TGGT1_258410, Photosensitized INA-labeled protein PHIL1 in Toxoplasma gondii [A0A125YLU9]

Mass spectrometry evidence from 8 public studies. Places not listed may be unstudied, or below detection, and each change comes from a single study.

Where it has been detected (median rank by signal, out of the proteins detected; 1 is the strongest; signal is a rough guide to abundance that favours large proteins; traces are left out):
* tachyzoites [rank 360 of 4400 (3 studies, 330 to 1600)]
* cultured cells [rank 300 of 2600 (1 study)]

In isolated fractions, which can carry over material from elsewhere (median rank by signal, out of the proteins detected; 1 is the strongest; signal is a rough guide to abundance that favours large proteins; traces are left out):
* tachyzoites, cytoskeleton [rank 180 of 980 (1 study)]

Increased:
* Toxoplasma gondii infection vs uninfected — cultured human cells — quantified only in infected (n=6)

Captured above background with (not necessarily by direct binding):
* FRM1-TurboID biotinylation vs parental strain without TurboID — streptavidin pull-downs from Toxoplasma gondii RH tachyzoites grown in human fibroblasts — quantified only in FRM1-TurboID (n=3)
* TgTEP-TurboID vs wild type, 30 min biotin — streptavidin pull-downs of biotinylated proteins from Toxoplasma gondii RH tachyzoites — 39× (n=3)